== CCDC62 Coiled-coil domain-containing protein 62, Homo sapiens ==

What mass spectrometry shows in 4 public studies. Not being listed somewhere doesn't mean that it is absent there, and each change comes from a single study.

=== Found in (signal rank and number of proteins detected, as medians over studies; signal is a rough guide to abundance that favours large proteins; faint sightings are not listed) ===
- chorionic villi  rank 790 of 1500 (1 study)
- decidua  rank 1000 of 1900 (1 study)
- sperm  rank 3300 of 6800 (2 studies, 2500 to 4100)